Title: VIT_06s0004g03550 – L-ascorbate peroxidase, Vitis vinifera

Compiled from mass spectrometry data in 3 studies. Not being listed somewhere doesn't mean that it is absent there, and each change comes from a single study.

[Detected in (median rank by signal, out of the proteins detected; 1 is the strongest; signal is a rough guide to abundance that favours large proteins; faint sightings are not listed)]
leaf petiole (Vitis vinifera with Grapevine red blotch virus): #17 of 4000 (1 study)
berry mesocarp: #11 of 1400 (1 study)
leaf petiole: #24 of 3900 (1 study)
leaf (Vitis vinifera with Grapevine red blotch virus): #62 of 3000 (1 study)
leaf: #68 of 2900 (1 study)
young leaf (Vitis vinifera with Grapevine red blotch virus): #82 of 2400 (1 study)
young leaf: #86 of 2400 (1 study)
berry skin (Vitis vinifera with Vitis berlandieri with Vitis riparia): #180 of 1000 (1 study)
berry skin: #180 of 1000 (1 study)
berry skin (Vitis vinifera with Vitis labrusca): #280 of 820 (1 study)